Homo sapiens TSC22D3, TSC22 domain family protein 3 [Q99576]

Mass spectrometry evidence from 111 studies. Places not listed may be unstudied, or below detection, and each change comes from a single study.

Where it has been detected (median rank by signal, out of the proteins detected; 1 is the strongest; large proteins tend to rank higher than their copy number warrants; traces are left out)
- HEK293 Flp-In cells: rank 800 of 8400 (1 study)
- neurons: rank 800 of 5800 (1 study)
- Flp-In 293 cells: rank 930 of 7700 (1 study)
- double-positive cells: rank 930 of 5800 (1 study)
- iPSC-derived dopaminergic neurons: rank 1200 of 8800 (1 study)
- Mast97 cells: rank 1500 of 8700 (1 study)
- MAST109 cells: rank 1600 of 8700 (1 study)
- blood outgrowth endothelial cells: rank 1600 of 8300 (1 study)
- liver endothelial cells: rank 1800 of 8400 (1 study)
- KCNR cells: rank 2000 of 8700 (1 study)
- Huh7 xenograft tumor (Homo sapiens with Mus musculus): rank 1600 of 4400 (1 study)
- cardiac endothelial cells: rank 2500 of 8400 (1 study)
- substantia nigra: rank 2400 of 5000 (2 studies, 1800 to 3000)
- iPSC-derived neuronal cells: rank 3000 of 7600 (1 study)
- cerebral organoids: rank 3200 of 6900 (2 studies, 2800 to 3600)
- HEK293T cells: rank 3100 of 6400 (7 studies, 740 to 7000)
- neural progenitor cells: rank 3300 of 7300 (3 studies, 2400 to 4100)
- lung endothelial cells: rank 3700 of 8500 (1 study)
- aortic endothelial cells: rank 3700 of 8600 (1 study)
- myoblasts: rank 2300 of 3400 (1 study)
- sperm: rank 3400 of 6800 (2 studies, 2700 to 4000)
- hippocampus: rank 2900 of 4800 (1 study)
- brain endothelial cells: rank 3900 of 8500 (1 study)
- cerebral cortex: rank 3200 of 5600 (1 study)
- 293T cells: rank 3700 of 7600 (1 study)
- HEK293 cells: rank 3600 of 6900 (6 studies, 1500 to 4900)
- HMy2.C1R cells: rank 3800 of 7700 (1 study)
- 293T cells (Homo sapiens with Severe acute respiratory syndrome coronavirus 2): rank 3800 of 7600 (1 study)
- HUVEC: rank 4100 of 8900 (2 studies, 2400 to 5800)
- KMS-34 cells: rank 3000 of 4700 (1 study)
- peripheral blood mononuclear cells: rank 3600 of 6500 (2 studies, 3000 to 4300)
- leukemic stem/progenitor cells: rank 4100 of 7800 (1 study)
- granulosa cells: rank 3500 of 5700 (1 study)
- iPSC-derived retinal pigment epithelium: rank 4100 of 7600 (1 study)
- mesenchymal stem cells: rank 4100 of 7500 (1 study)
- kidney endothelial cells: rank 4400 of 8500 (1 study)
- iPSC-derived neural cells: rank 4400 of 8300 (1 study)
- SH-SY5Y cells: rank 4600 of 8700 (5 studies, 2100 to 5000)
- HaCaT cells (Homo sapiens with Human alphaherpesvirus 1): rank 3700 of 5800 (1 study)
- HaCaT cells: rank 4300 of 7700 (2 studies, 3800 to 4900)
- iPSC-derived astrocytes: rank 3600 of 5200 (1 study)
- breast tumor: rank 4100 of 6700 (1 study)
- OPM-2 cells: rank 4600 of 8100 (1 study)
- dermal microvascular endothelial cells: rank 4100 of 6500 (1 study)
- ovarian tumor: rank 4900 of 8900 (1 study)
- U937 cells: rank 4500 of 7300 (1 study)
- fibroblasts: rank 4500 of 7300 (1 study)
- Merkel cell carcinoma xenograft tumor (Homo sapiens with Mus musculus): rank 5500 of 11000 (1 study)
- BT-20 cells: rank 4900 of 8100 (1 study)
- fibroblasts (Homo sapiens with Murine respirovirus): rank 4700 of 7300 (1 study)
- MCF-7 cells: rank 4900 of 7600 (6 studies, 2700 to 5500)
- HFFF-TERT fibroblasts (Homo sapiens with human cytomegalovirus): rank 4800 of 7300 (1 study)
- 1321N1 cells: rank 5900 of 11000 (1 study)
- medulloblastoma: rank 5200 of 8200 (1 study)
- SUM159PT cells: rank 4900 of 7200 (1 study)
- medulloblastoma tumor: rank 5200 of 8300 (1 study)
- SW1990 cells: rank 4800 of 7000 (1 study)
- Huh7 cells (Homo sapiens with Severe acute respiratory syndrome coronavirus 2): rank 5100 of 7600 (1 study)
- Huh7 cells: rank 5100 of 7600 (1 study)
- MDA-MB-468 cells: rank 6100 of 11000 (1 study)
- MM.1S cells: rank 5400 of 8300 (1 study)
- HFFF-TERT fibroblasts (Homo sapiens with Human betaherpesvirus 5): rank 5300 of 7800 (1 study)
- MDA-MB-231 cells: rank 6000 of 9400 (1 study)
- iPSC-derived cardiomyocytes: rank 7300 of 11000 (1 study)

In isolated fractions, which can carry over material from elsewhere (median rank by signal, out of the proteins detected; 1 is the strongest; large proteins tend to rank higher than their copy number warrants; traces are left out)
- hippocampus, lysis buffer extract: rank 920 of 4300 (1 study)

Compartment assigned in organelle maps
- cytosol: Flp-In 293 cells, HEK293 cells, SGBS adipocytes

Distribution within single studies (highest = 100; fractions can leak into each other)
- breast cancer cell lines 100, upper aerodigestive tract cancer cell lines 81, biliary tract cancer cell lines 76, haematopoietic and lymphoid cancer cell lines 74, down to thyroid cancer cells 30
- MCF7 cells 100, HCC70 cells 96, LCC2 cells 64, SK-BR-3 cells 60, down to HCC1187 cells 27
- HCC1419 cells 100, MCF7 cells 77, BT-20 cells 45, T47D cells 34, down to HCC1143 cells 21
- MDA-MB-453 cells 100, HCC1937 cells 75, MDA-MB-468 cells 75, HCC2157 cells 57, down to BT-549 cells 30
- CCRF-SB cells 100, SUP-B15 cells 98, Kasumi-2 cells 95, COG-LL-356h cells 89, down to Jurkat cells 7

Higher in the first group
- gefitinib (48 h) vs untreated, both with control siRNA — human A431 epidermoid carcinoma cells — 1.8× (n=3)
- LPS (24 h) vs untreated — differentiated polarized monolayers of human ARPE-19 cells — 1.4× (n=3)
- osteogenic induction for 14 days vs growth medium (day 0), mock control cells — human ASC/TERT1 adipose-derived mesenchymal stem cells carrying an empty vector — 2.3× (n=3)
- osteogenic induction for 14 days vs growth medium (day 0), control shRNA cells — human ASC/TERT1 adipose-derived mesenchymal stem cells carrying a control shRNA vector — 2.2× (n=3)
- 14 days of differentiation (PBS) vs undifferentiated — human neural stem cells differentiated in culture for 14 days vs human neural stem cells in culture — 3.4× (n=3)
- MG132 vs untreated, in wild type — cytosolic fraction of human HEK293 cells — 6.2× (n=3)
- MG132 vs untreated, in Tim8b knockout — cytosolic fraction of human HEK293 cells — 4.3× (n=3)
- MG132 vs untreated, in wild type — human HEK293 cells — 5.2× (n=3)
- MG132 vs untreated, in Tim8b knockout — human HEK293 cells — 7.2× (n=3)
- cysteine-free medium vs complete medium (24 h) — human HEK293T cells — 1.6× (n=4)
- 10-fold excess cysteine vs complete medium (24 h) — human HEK293T cells — 1.5× (n=4)
- elesclomol with CuCl2 vs vehicle (DMSO) — human HT-1080 fibrosarcoma cells — 1.6× (n=3)
- Inflachromene (5 days) vs untreated — proliferative early-passage human IMR90 lung fibroblasts — quantified only in Inflachromene (n=3)
- induced hepatocytes vs iPSCs, both control — induced hepatocytes differentiated from human iPSCs in culture vs human induced pluripotent stem cells — quantified only in iHep control (n=5)
- Ngn2-induced neurons (18 days) vs hiPSCs — human hiPSC-derived Ngn2-induced neurons vs human hiPSCs — 75× (n=2)
- differentiation time point 10 vs time point 1 — human iPSC-derived NGN2-induced glutamatergic neurons — 7× (n=2)
- iPSC 201B7 vs parental dermal fibroblasts — human induced pluripotent stem cells 201B7 vs human dermal fibroblasts HDF1388 in culture — 4× (n=3)
- day 60 vs day 5 of maturation, cTnC D65A mutant — human iPSC-derived cardiomyocytes — quantified only in D65A day 60 flat (n=3)
- day 7 of differentiation vs day 0 iPSCs — human Ff-I01 iPSCs differentiated into hepatocyte-like cells in 2D culture — 1.8× (n=3)
- day 9 of differentiation vs day 0 iPSCs — human Ff-I01 iPSCs differentiated into hepatocyte-like cells in 2D culture — 2.4× (n=3)
- day 11 of differentiation vs day 0 iPSCs — human Ff-I01 iPSCs differentiated into hepatocyte-like cells in 2D culture — 1.5× (n=3)
- day 13 of differentiation vs day 0 iPSCs — human Ff-I01 iPSCs differentiated into hepatocyte-like cells in 2D culture — 1.6× (n=3)
- long-term estrogen-deprived (LTED) vs parental, both serum-starved and unstimulated — human MCF7 breast cancer cells — 5.4× (n=3)
- tamoxifen-resistant (TAMR) vs parental, both serum-starved and unstimulated — human MCF7 breast cancer cells — 19× (n=3)
- long-term estrogen-deprived (LTED) cells in their own estrogen-free medium vs parental cells in normal medium — human MCF7 breast cancer cells — quantified only in LTED (n=3)
- tamoxifen-resistant (TAMR) cells with 4-hydroxytamoxifen vs parental cells in normal medium — human MCF7 breast cancer cells — quantified only in TAMR (n=3)
- palbociclib (7 days) vs DMSO, in serum-containing medium — human MDA-MB-231 breast cancer cells — 1.4× (n=2)
- formalin-fixed paraffin-embedded vs fresh frozen preservation — WHO grade I meningioma tumour tissue from patients — 4.2× (n=8)
- day 2 vs day 0 of adipogenic induction, no inhibitor — human mesenchymal stem cells during induced adipogenic differentiation — 2.9× (n=3)
- differentiation time point 10 vs time point 1 — human iPSC-derived patterned motor neurons — 10× (n=2)
- 3 nM carfilzomib (16 h) vs DMSO — human OPM2 multiple myeloma cells — 1.4× (n=3)
- triciribine (24 h) vs DMSO (24 h) — human P12-ICHIKAWA T-cell acute lymphoblastic leukemia cells — 1.3× (n=4)
- RMC-7977 (168 h) vs DMSO — human PANC-1 pancreatic cancer cells — 2× (n=3)

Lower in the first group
- triple-negative breast tumor vs matched adjacent non-tumor tissue — surgically resected breast tissue from patients with triple-negative breast cancer — 2.1× (n=9)
- embryoid body differentiation vs undifferentiated stem cells — embryoid bodies differentiated from human HS980 embryonic stem cells vs human HS980 embryonic stem cells — 1.4× (n=3)
- Sendai virus (8 h) vs uninfected — human fibroblast cells — 1.4× (n=2)
- chronic heat stress 39 °C for 1 day vs 37 °C, Hsp90α knockout — human HEK293T cells — 2.3× (n=3)
- MLN4924 vs DMSO in complete medium — human HEK293T cells — 1.8× (n=4)
- vaccinia virus 8 h vs 18 h mock — human HFFF-TERT fibroblasts — 1.8× (n=3)
- vaccinia virus 12 h vs 18 h mock — human HFFF-TERT fibroblasts — 2× (n=3)
- vaccinia virus 18 h vs 18 h mock — human HFFF-TERT fibroblasts — 2.1× (n=3)
- large cell neuroendocrine carcinoma vs adenocarcinoma — early-stage non-small cell lung cancer tumours — 1.4× (n=10)
- doxycycline-induced CTTN knockdown vs uninduced — Mel-167 circulating melanoma tumor cell line with doxycycline-inducible CTTN shRNA — 1.8× (n=3)
- day 120 vs day 40 in hSYN1::dTomato+ neurons — hSYN1::dTomato-positive cells FACS-sorted from telencephalic organoids grown from human H9 dual reporter stem cells — 2.9× (n=3)
- 10-fold excess cysteine vs complete medium (24 h) — human SKBR3 cells — 2.8× (n=3)
- temozolomide for 6 days vs untreated — human U251 glioblastoma cells under continuous temozolomide treatment — 2.1× (n=5)

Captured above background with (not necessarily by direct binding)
- SH-SZT2 pull-down (starved) vs SH-GFP pull-down — anti-Strep pull-downs from human HEK293 Flp-In T-REx cells inducibly expressing SH-tagged bait — quantified only in SZT2 starved (n=6)
- wild-type GCase pull-down vs empty vector control — anti-FLAG pull-downs from human Flp-In T-REx HEK293 cells inducibly expressing V5-FLAG-tagged GCase or empty vector — 4.5× (n=2)
- E326K GCase pull-down vs empty vector control — anti-FLAG pull-downs from human Flp-In T-REx HEK293 cells inducibly expressing V5-FLAG-tagged GCase or empty vector — 4.5× (n=2)
- L444P GCase pull-down vs empty vector control — anti-FLAG pull-downs from human Flp-In T-REx HEK293 cells inducibly expressing V5-FLAG-tagged GCase or empty vector — 6.3× (n=2)
- GFP-NRBP1 pull-down vs wild-type cells (no GFP), untreated — anti-GFP pull-downs from human HEK293 cells — quantified only in GFP-NRBP1 untreated (n=5, technical repeats)
- GFP-NRBP1 pull-down vs wild-type cells (no GFP), both treated with 0.5 M sorbitol for 30 min — anti-GFP pull-downs from human HEK293 cells — quantified only in GFP-NRBP1 sorbitol (n=5, technical repeats)

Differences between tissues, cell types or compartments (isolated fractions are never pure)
- nucleus vs cytosol, resting cells — Homo sapiens CD4+ T cells — 1.9× lower (n=3)
- membrane/organelle fraction vs cytosol, resting cells — Homo sapiens CD4+ T cells — 2.3× lower (n=3)
- hSYN1::dTomato+ neurons vs SOX2::EGFP+ progenitors at day 40 — Homo sapiens — 3× higher (n=3)
- hSYN1::dTomato+ neurons vs SOX2::EGFP+ progenitors at day 60 — Homo sapiens — 1.8× higher (n=3)

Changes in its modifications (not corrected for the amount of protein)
- S122 phosphorylation (Q99576): DYRK1A(WT)-SFB overexpression vs parental — human RPE-1 retinal pigment epithelial cells — 2.7× higher (n=4)
- S122 phosphorylation (Q99576): kinase-dead DYRK1A(K188R)-SFB vs wild-type DYRK1A-SFB overexpression — human RPE-1 retinal pigment epithelial cells — 2.2× lower (n=4)
- S122 phosphorylation (Q99576): 2 µM rosiglitazone vs solvent control — differentiated human SGBS adipocytes at day 12 — quantified only in solvent (n=4)